Title: NAPEPLD N-acyl-phosphatidylethanolamine-hydrolyzing phospholipase D in Sus scrofa

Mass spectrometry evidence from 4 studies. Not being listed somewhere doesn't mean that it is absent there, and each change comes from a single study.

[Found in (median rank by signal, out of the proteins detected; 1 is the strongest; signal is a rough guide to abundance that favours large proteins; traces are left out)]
stomach pylorus; no. 1700 of 3000 (1 study)
caudate nucleus; no. 3200 of 5100 (1 study)
anterior pituitary cells; no. 3800 of 6400 (1 study)
pancreatic ductal organoids; no. 5400 of 8300 (1 study)